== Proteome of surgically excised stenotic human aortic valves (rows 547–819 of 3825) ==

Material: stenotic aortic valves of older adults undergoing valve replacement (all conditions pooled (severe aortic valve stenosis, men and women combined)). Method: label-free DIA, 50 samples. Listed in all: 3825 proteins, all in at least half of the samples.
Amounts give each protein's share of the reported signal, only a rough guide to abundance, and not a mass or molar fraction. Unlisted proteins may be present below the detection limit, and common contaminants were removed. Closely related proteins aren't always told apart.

ARPC1B (Actin-related protein 2/3 complex subunit 1B) [O15143]: 0.013%; PPA2 (Inorganic pyrophosphatase 2, mitochondrial) [Q9H2U2]: 0.013%; KCTD12 (BTB/POZ domain-containing protein KCTD12) [Q96CX2]: 0.013%; CAPN2 (Calpain-2 catalytic subunit) [P17655]: 0.013%; HSD17B10 (3-hydroxyacyl-CoA dehydrogenase type-2) [Q99714]: 0.013%; CRP (C-reactive protein) [P02741]: 0.013%; ANPEP (Aminopeptidase N) [P15144]: 0.013%; EEF1G (Elongation factor 1-gamma) [P26641]: 0.013%; ARHGAP1 (Rho GTPase-activating protein 1) [Q07960]: 0.013%.
EMILIN1 (EMILIN-1) [Q9Y6C2]: 0.013%; MRC2 (C-type mannose receptor 2) [Q9UBG0]: 0.013%; ACTBL2 (Beta-actin-like protein 2) [Q562R1]: 0.013%, seen in 46 of 50; NPTN (Neuroplastin) [Q9Y639]: 0.013%; RPS19 (Small ribosomal subunit protein eS19) [P39019]: 0.013%; FABP5 (Fatty acid-binding protein 5) [Q01469]: 0.013%; TFG (Protein TFG) [Q92734]: 0.013%; HADHA (Trifunctional enzyme subunit alpha, mitochondrial) [P40939]: 0.013%; TPT1 (TPT1-like protein) [Q56UQ5]: 0.013%.
B2M (Beta-2-microglobulin) [P61769]: 0.013%; AHCY (Adenosylhomocysteinase) [P23526]: 0.013%; CAPZA2 (F-actin-capping protein subunit alpha-2) [P47755]: 0.013%; CORO1B (Coronin-1B) [Q9BR76]: 0.013%; THBS3 (Thrombospondin-3) [P49746]: 0.013%; PRDX4 (Peroxiredoxin-4) [Q13162]: 0.013%; MT1E/MT1G/MT1X/… (Metallothionein-1E) [P04732]: 0.013%; ATP1B1 (Sodium/potassium-transporting ATPase subunit beta-1) [P05026]: 0.013%; SRPX (Sushi repeat-containing protein SRPX) [P78539]: 0.013%.
PSMA7 (Proteasome subunit alpha type-7) [O14818]: 0.013%; STX7 (Syntaxin-7) [O15400]: 0.013%; TUFM (Elongation factor Tu, mitochondrial) [P49411]: 0.013%; HADHB (Trifunctional enzyme subunit beta, mitochondrial) [P55084]: 0.013%; ATP5MG (ATP synthase F(0) complex subunit g, mitochondrial) [O75964]: 0.012%; PCYOX1 (Prenylcysteine oxidase 1) [Q9UHG3]: 0.012%; H1-0 (Histone H1.0) [P07305]: 0.012%; MYO1D (Unconventional myosin-Id) [O94832]: 0.012%; SEMA3B (Semaphorin-3B) [Q13214]: 0.012%, seen in 49 of 50.
HSPD1 (60 kDa heat shock protein, mitochondrial) [P10809]: 0.012%; TMT1A (Thiol S-methyltransferase TMT1A) [Q9H8H3]: 0.012%; CKAP4 (Cytoskeleton-associated protein 4) [Q07065]: 0.012%; PSMA6 (Proteasome subunit alpha type-6) [P60900]: 0.012%; PFN2 (Profilin-2) [P35080]: 0.012%; APMAP (Adipocyte plasma membrane-associated protein) [Q9HDC9]: 0.012%; HABP2 (Factor VII-activating protease) [Q14520]: 0.012%; RPS25 (Small ribosomal subunit protein eS25) [P62851]: 0.012%, seen in 48 of 50; COL21A1 (Collagen alpha-1(XXI) chain) [Q96P44]: 0.012%, seen in 49 of 50.
COMT (Catechol O-methyltransferase) [P21964]: 0.012%; ATP5PO (ATP synthase peripheral stalk subunit OSCP, mitochondrial) [P48047]: 0.012%; RPS28 (Small ribosomal subunit protein eS28) [P62857]: 0.012%; PCBP2 (Poly(rC)-binding protein 2) [Q15366]: 0.012%; COTL1 (Coactosin-like protein) [Q14019]: 0.012%; ACO2 (Aconitate hydratase, mitochondrial) [Q99798]: 0.012%; USP14 (Ubiquitin carboxyl-terminal hydrolase 14) [P54578]: 0.012%; GGT5 (Glutathione hydrolase 5 proenzyme) [P36269]: 0.012%; AZGP1 (Zinc-alpha-2-glycoprotein) [P25311]: 0.012%.
CCDC80 (Coiled-coil domain-containing protein 80) [Q76M96]: 0.012%; RPS6 (Small ribosomal subunit protein eS6) [P62753]: 0.012%; VDAC3 (Non-selective voltage-gated ion channel VDAC3) [Q9Y277]: 0.012%; NAGK (N-acetyl-D-glucosamine kinase) [Q9UJ70]: 0.012%; AOC3 (Amine oxidase [copper-containing] 3) [Q16853]: 0.012%; PRKAR1A (cAMP-dependent protein kinase type I-alpha regulatory subunit) [P10644]: 0.012%; PSMA4 (Proteasome subunit alpha type-4) [P25789]: 0.012%; PTX3 (Pentraxin-related protein PTX3) [P26022]: 0.012%; HLA-C (HLA class I histocompatibility antigen, C alpha chain) [P10321]: 0.011%.
RHOC (Rho-related GTP-binding protein RhoC) [P08134]: 0.011%; RPN1 (Dolichyl-diphosphooligosaccharide--protein glycosyltransferase subunit 1) [P04843]: 0.011%; RCN3 (Reticulocalbin-3) [Q96D15]: 0.011%; PPBP (Platelet basic protein) [P02775]: 0.011%; ANXA11 (Annexin A11) [P50995]: 0.011%; AKR1C3 (Aldo-keto reductase family 1 member C3) [P42330]: 0.011%; ALDH7A1 (Alpha-aminoadipic semialdehyde dehydrogenase) [P49419]: 0.011%; PGRMC1 (Membrane-associated progesterone receptor component 1) [O00264]: 0.011%; IGLV3-9 (Immunoglobulin lambda variable 3-9) [A0A075B6K5]: 0.011%.
CYCS (Cytochrome c) [P99999]: 0.011%; LIMS1 (LIM and senescent cell antigen-like-containing domain protein 1) [P48059]: 0.011%; CZIB (CXXC motif containing zinc binding protein) [Q9NWV4]: 0.011%; CAVIN3 (Caveolae-associated protein 3) [Q969G5]: 0.011%; HSPA4 (Heat shock 70 kDa protein 4) [P34932]: 0.011%; CSRP2 (Cysteine and glycine-rich protein 2) [Q16527]: 0.011%; SOD2 (Superoxide dismutase [Mn], mitochondrial) [P04179]: 0.011%; GLOD4 (Glyoxalase domain-containing protein 4) [Q9HC38]: 0.011%; GLIPR2 (Golgi-associated plant pathogenesis-related protein 1) [Q9H4G4]: 0.011%.
FLNC (Filamin-C) [Q14315]: 0.011%; IGHV3-13 (Immunoglobulin heavy variable 3-13) [P01766]: 0.011%; PPP2CB/PPP2CA (Serine/threonine-protein phosphatase 2A catalytic subunit beta isoform) [P62714]: 0.011%; RPS14 (Small ribosomal subunit protein uS11) [P62263]: 0.011%; SEPTIN2 (Septin-2) [Q15019]: 0.011%; RACK1 (Small ribosomal subunit protein RACK1) [P63244]: 0.011%; SLPI (Antileukoproteinase) [P03973]: 0.011%; GSTM3 (Glutathione S-transferase Mu 3) [P21266]: 0.011%; UFM1 (Ubiquitin-fold modifier 1) [P61960]: 0.011%.
CCT8 (T-complex protein 1 subunit theta) [P50990]: 0.011%; ATIC (Bifunctional purine biosynthesis protein ATIC) [P31939]: 0.011%; NUTF2 (Nuclear transport factor 2) [P61970]: 0.011%; RPL12 (Large ribosomal subunit protein uL11) [P30050]: 0.011%; HSP90AB1 (Heat shock protein HSP 90-beta) [P08238]: 0.011%; CRYZ (Quinone oxidoreductase) [Q08257]: 0.011%; LGALS3 (Galectin-3) [P17931]: 0.011%; SERPINA10 (Protein Z-dependent protease inhibitor) [Q9UK55]: 0.011%; DYNC1I2 (Cytoplasmic dynein 1 intermediate chain 2) [Q13409]: 0.011%.
HLA-B (HLA class I histocompatibility antigen, B alpha chain) [P01889]: 0.011%; PPT1 (Palmitoyl-protein thioesterase 1) [P50897]: 0.011%; EIF4A1 (Eukaryotic initiation factor 4A-I) [P60842]: 0.011%; MXRA5 (Matrix-remodeling-associated protein 5) [Q9NR99]: 0.011%; NUCB1 (Nucleobindin-1) [Q02818]: 0.011%; SYNCRIP (Heterogeneous nuclear ribonucleoprotein Q) [O60506]: 0.011%; CAPN1 (Calpain-1 catalytic subunit) [P07384]: 0.011%; ERP29 (Endoplasmic reticulum resident protein 29) [P30040]: 0.011%; SERPINA7 (Thyroxine-binding globulin) [P05543]: 0.011%.
EIF5AL1/EIF5A/EIF5A2 (Eukaryotic translation initiation factor 5A-1-like) [Q6IS14]: 0.011%; GNA11 (Guanine nucleotide-binding protein subunit alpha-11) [P29992]: 0.011%; TWF2 (Twinfilin-2) [Q6IBS0]: 0.011%; HMGB1/HMGB1P1 (High mobility group protein B1) [P09429]: 0.01%, seen in 49 of 50; RPS16 (Small ribosomal subunit protein uS9) [P62249]: 0.01%; ACADVL (Very long-chain specific acyl-CoA dehydrogenase, mitochondrial) [P49748]: 0.01%; MST1 (Hepatocyte growth factor-like protein) [P26927]: 0.01%, seen in 48 of 50; CCT2 (T-complex protein 1 subunit beta) [P78371]: 0.01%; TMEM43 (Transmembrane protein 43) [Q9BTV4]: 0.01%.
VAMP2/VAMP3 (Vesicle-associated membrane protein 2) [P63027]: 0.01%; CORO1C (Coronin-1C) [Q9ULV4]: 0.01%; RAB14 (Ras-related protein Rab-14) [P61106]: 0.01%; RPL27A (Large ribosomal subunit protein uL15) [P46776]: 0.01%; RPLP2 (Large ribosomal subunit protein P2) [P05387]: 0.01%; RAB6A (Ras-related protein Rab-6A) [P20340]: 0.01%; PPP2R1A (Serine/threonine-protein phosphatase 2A 65 kDa regulatory subunit A alpha isoform) [P30153]: 0.01%; RPL11 (Large ribosomal subunit protein uL5) [P62913]: 0.01%; CLTB (Clathrin light chain B) [P09497]: 0.01%.
MAPK3 (Mitogen-activated protein kinase 3) [P27361]: 0.01%; ITGA1 (Integrin alpha-1) [P56199]: 0.01%; PSMB6 (Proteasome subunit beta type-6) [P28072]: 0.01%; TGM2 (Protein-glutamine gamma-glutamyltransferase 2) [P21980]: 0.01%; MATN2 (Matrilin-2) [O00339]: 0.01%; PDLIM5 (PDZ and LIM domain protein 5) [Q96HC4]: 0.01%; XRCC5 (X-ray repair cross-complementing protein 5) [P13010]: 0.01%; FCER1G (High affinity immunoglobulin epsilon receptor subunit gamma) [P30273]: 0.01%; RPL4 (Large ribosomal subunit protein uL4) [P36578]: 0.01%.
TBCA (Tubulin-specific chaperone A) [O75347]: 0.01%; DCTN2 (Dynactin subunit 2) [Q13561]: 0.01%; CD63 (CD63 antigen) [P08962]: 0.01%; PSMA1 (Proteasome subunit alpha type-1) [P25786]: 0.01%; MYL9 (Myosin regulatory light polypeptide 9) [P24844]: 0.01%; COL4A1 (Collagen alpha-1(IV) chain) [P02462]: 0.0099%; RPL28 (Large ribosomal subunit protein eL28) [P46779]: 0.0099%, seen in 49 of 50; EWSR1 (RNA-binding protein EWS) [Q01844]: 0.0099%; COX6B1 (Cytochrome c oxidase subunit 6B1) [P14854]: 0.0099%.
GALM (Galactose mutarotase) [Q96C23]: 0.0099%; VPS26A (Vacuolar protein sorting-associated protein 26A) [O75436]: 0.0099%; TMED10 (Transmembrane emp24 domain-containing protein 10) [P49755]: 0.0099%; GNB4 (Guanine nucleotide-binding protein subunit beta-4) [Q9HAV0]: 0.0098%; IGFBP3 (Insulin-like growth factor-binding protein 3) [P17936]: 0.0098%; NONO (Non-POU domain-containing octamer-binding protein) [Q15233]: 0.0098%; AKAP12 (A-kinase anchor protein 12) [Q02952]: 0.0098%; C1orf198 (Uncharacterized protein C1orf198) [Q9H425]: 0.0097%; ATL3 (Atlastin-3) [Q6DD88]: 0.0097%.
RAD23B (UV excision repair protein RAD23 homolog B) [P54727]: 0.0097%; SEC31A (Protein transport protein Sec31A) [O94979]: 0.0097%; MMP2 (72 kDa type IV collagenase) [P08253]: 0.0097%; IGHV3-64D (Immunoglobulin heavy variable 3-64D) [A0A0J9YX35]: 0.0097%; HSP90AB4P (Putative heat shock protein HSP 90-beta 4) [Q58FF6]: 0.0096%, seen in 49 of 50; PGM2 (Phosphopentomutase) [Q96G03]: 0.0096%; CRTAC1 (Cartilage acidic protein 1) [Q9NQ79]: 0.0096%; TXNDC17 (Thioredoxin domain-containing protein 17) [Q9BRA2]: 0.0096%; RPL29 (Large ribosomal subunit protein eL29) [P47914]: 0.0096%.
DES (Desmin) [P17661]: 0.0095%; HEBP1 (Heme-binding protein 1) [Q9NRV9]: 0.0095%; HSPA2 (Heat shock-related 70 kDa protein 2) [P54652]: 0.0095%; PAFAH1B2 (Platelet-activating factor acetylhydrolase IB subunit alpha2) [P68402]: 0.0095%; ATP5PD (ATP synthase peripheral stalk subunit d, mitochondrial) [O75947]: 0.0095%; TXNL1 (Thioredoxin-like protein 1) [O43396]: 0.0095%; CCT6A (T-complex protein 1 subunit zeta) [P40227]: 0.0094%; HEXB (Beta-hexosaminidase subunit beta) [P07686]: 0.0094%; SGCD (Delta-sarcoglycan) [Q92629]: 0.0094%.
CHCHD2/CHCHD2P9 (Coiled-coil-helix-coiled-coil-helix domain-containing protein 2) [Q9Y6H1]: 0.0094%; RAB23 (Ras-related protein Rab-23) [Q9ULC3]: 0.0093%; CRYL1 (Lambda-crystallin homolog) [Q9Y2S2]: 0.0093%; REEP5 (Receptor expression-enhancing protein 5) [Q00765]: 0.0093%; SERPINB1 (Leukocyte elastase inhibitor) [P30740]: 0.0093%; ILK (Scaffold protein ILK) [Q13418]: 0.0093%; IGHV5-51 (Immunoglobulin heavy variable 5-51) [A0A0C4DH38]: 0.0093%; SAR1A (Small COPII coat GTPase SAR1A) [Q9NR31]: 0.0093%; RARRES2 (Retinoic acid receptor responder protein 2) [Q99969]: 0.0093%.
PLIN3 (Perilipin-3) [O60664]: 0.0092%; ELN (Elastin) [P15502]: 0.0092%; PROS1 (Vitamin K-dependent protein S) [P07225]: 0.0091%; RPL7 (Large ribosomal subunit protein uL30) [P18124]: 0.0091%; ERP44 (Endoplasmic reticulum resident protein 44) [Q9BS26]: 0.0091%; SURF4 (Surfeit locus protein 4) [O15260]: 0.0091%; HADH (Hydroxyacyl-coenzyme A dehydrogenase, mitochondrial) [Q16836]: 0.0091%; ABHD14B (Putative protein-lysine deacylase ABHD14B) [Q96IU4]: 0.009%; RHOG (Rho-related GTP-binding protein RhoG) [P84095]: 0.009%.
SFRP4 (Secreted frizzled-related protein 4) [Q6FHJ7]: 0.009%; ATP2B4 (Plasma membrane calcium-transporting ATPase 4) [P23634]: 0.009%; RCN1 (Reticulocalbin-1) [Q15293]: 0.009%; CRLF1 (Cytokine receptor-like factor 1) [O75462]: 0.009%; PLD3 (5'-3' exonuclease PLD3) [Q8IV08]: 0.0089%; PSMA5 (Proteasome subunit alpha type-5) [P28066]: 0.0089%; THBS4 (Thrombospondin-4) [P35443]: 0.0089%; ADH5 (Alcohol dehydrogenase class-3) [P11766]: 0.0089%; ACAT1 (Acetyl-CoA acetyltransferase, mitochondrial) [P24752]: 0.0088%.
UQCRC1 (Cytochrome b-c1 complex subunit 1, mitochondrial) [P31930]: 0.0088%; GNAS (Guanine nucleotide-binding protein G(s) subunit alpha isoforms short) [P63092]: 0.0088%; STX12 (Syntaxin-12) [Q86Y82]: 0.0088%; MYL12B/MYL12A (Myosin regulatory light chain 12B) [O14950]: 0.0088%; RRAS (Ras-related protein R-Ras) [P10301]: 0.0088%; PEPD (Xaa-Pro dipeptidase) [P12955]: 0.0088%; RPL23A (Large ribosomal subunit protein uL23) [P62750]: 0.0088%; KHSRP (Far upstream element-binding protein 2) [Q92945]: 0.0088%; LMAN1 (Protein ERGIC-53) [P49257]: 0.0088%.
CFL2 (Cofilin-2) [Q9Y281]: 0.0088%; FERMT3 (Fermitin family homolog 3) [Q86UX7]: 0.0088%; RAB2A (Ras-related protein Rab-2A) [P61019]: 0.0087%; TCP1 (T-complex protein 1 subunit alpha) [P17987]: 0.0087%; NANS (N-acetylneuraminate-9-phosphate synthase) [Q9NR45]: 0.0087%; FKBP10 (Peptidyl-prolyl cis-trans isomerase FKBP10) [Q96AY3]: 0.0087%; SEC23A (Protein transport protein Sec23A) [Q15436]: 0.0087%; ETFB (Electron transfer flavoprotein subunit beta) [P38117]: 0.0087%; IGLL1 (Immunoglobulin lambda-like polypeptide 1) [P15814]: 0.0087%, seen in 49 of 50.
PHB2 (Prohibitin-2) [Q99623]: 0.0086%; RRBP1 (Ribosome-binding protein 1) [Q9P2E9]: 0.0086%; LGALS3BP (Galectin-3-binding protein) [Q08380]: 0.0086%; SRM (Spermidine synthase) [P19623]: 0.0086%; USP5 (Ubiquitin carboxyl-terminal hydrolase 5) [P45974]: 0.0086%; PDCD6IP (Programmed cell death 6-interacting protein) [Q8WUM4]: 0.0086%; TUBB6 (Tubulin beta-6 chain) [Q9BUF5]: 0.0086%; CORO1A (Coronin-1A) [P31146]: 0.0086%; SCRN1 (Secernin-1) [Q12765]: 0.0085%.
QDPR (Dihydropteridine reductase) [P09417]: 0.0085%; SSC5D (Soluble scavenger receptor cysteine-rich domain-containing protein SSC5D) [A1L4H1]: 0.0085%; BST1 (ADP-ribosyl cyclase/cyclic ADP-ribose hydrolase 2) [Q10588]: 0.0085%; RPN2 (Dolichyl-diphosphooligosaccharide--protein glycosyltransferase subunit 2) [P04844]: 0.0085%; MYLK (Myosin light chain kinase, smooth muscle) [Q15746]: 0.0085%; SPP2 (Secreted phosphoprotein 24) [Q13103]: 0.0085%; AK3 (GTP:AMP phosphotransferase AK3, mitochondrial) [Q9UIJ7]: 0.0085%; DYNC1H1 (Cytoplasmic dynein 1 heavy chain 1) [Q14204]: 0.0084%; DYNLL1/DYNLL2 (Dynein light chain 1, cytoplasmic) [P63167]: 0.0084%.
CCT3 (T-complex protein 1 subunit gamma) [P49368]: 0.0084%; RBM3 (RNA-binding protein 3) [P98179]: 0.0084%; PTGFRN (Prostaglandin F2 receptor negative regulator) [Q9P2B2]: 0.0084%; DYNLRB2/DYNLRB1 (Dynein light chain roadblock-type 2) [Q8TF09]: 0.0084%; ACAA2 (3-ketoacyl-CoA thiolase, mitochondrial) [P42765]: 0.0084%; SNX3 (Sorting nexin-3) [O60493]: 0.0084%; UBE2L5/UBE2L3 (Ubiquitin-conjugating enzyme E2 L5) [A0A1B0GUS4]: 0.0084%; RPS8 (Small ribosomal subunit protein eS8) [P62241]: 0.0084%; TNS1 (Tensin-1) [Q9HBL0]: 0.0083%.
ASS1 (Argininosuccinate synthase) [P00966]: 0.0083%; OLA1 (Obg-like ATPase 1) [Q9NTK5]: 0.0083%; ENDOD1 (Endonuclease domain-containing 1 protein) [O94919]: 0.0083%; TMED2 (Transmembrane emp24 domain-containing protein 2) [Q15363]: 0.0083%; SQOR (Sulfide:quinone oxidoreductase, mitochondrial) [Q9Y6N5]: 0.0082%; ITGAV (Integrin alpha-V) [P06756]: 0.0082%; SNTB2 (Beta-2-syntrophin) [Q13425]: 0.0082%; IGHE (Immunoglobulin heavy constant epsilon) [P01854]: 0.0082%, seen in 38 of 50; ADD1 (Alpha-adducin) [P35611]: 0.0081%.
XRCC6 (X-ray repair cross-complementing protein 6) [P12956]: 0.0081%; RAB5B (Ras-related protein Rab-5B) [P61020]: 0.0081%; RAB1A (Ras-related protein Rab-1A) [P62820]: 0.0081%; ATP5F1C (ATP synthase F(1) complex subunit gamma, mitochondrial) [P36542]: 0.008%; CMPK1 (UMP-CMP kinase) [P30085]: 0.008%; CLTA (Clathrin light chain A) [P09496]: 0.008%; BLVRA (Biliverdin reductase A) [P53004]: 0.008%; UBE2V2 (Ubiquitin-conjugating enzyme E2 variant 2) [Q15819]: 0.008%, seen in 47 of 50; CPN2 (Carboxypeptidase N subunit 2) [P22792]: 0.0079%.
PSMB1 (Proteasome subunit beta type-1) [P20618]: 0.0079%; AP2B1 (AP-2 complex subunit beta) [P63010]: 0.0079%; LAMTOR1 (Ragulator complex protein LAMTOR1) [Q6IAA8]: 0.0079%; MYO1C (Unconventional myosin-Ic) [O00159]: 0.0079%; UQCRFS1/UQCRFS1P1 (Cytochrome b-c1 complex subunit Rieske, mitochondrial) [P47985]: 0.0078%; MYH10 (Myosin-10) [P35580]: 0.0078%; SFPQ (Splicing factor, proline- and glutamine-rich) [P23246]: 0.0078%; SUCLG1 (Succinate--CoA ligase [ADP/GDP-forming] subunit alpha, mitochondrial) [P53597]: 0.0078%; ITGA5 (Integrin alpha-5) [P08648]: 0.0078%.
ITGB5 (Integrin beta-5) [P18084]: 0.0077%; ANXA3 (Annexin A3) [P12429]: 0.0077%; CCT5 (T-complex protein 1 subunit epsilon) [P48643]: 0.0077%.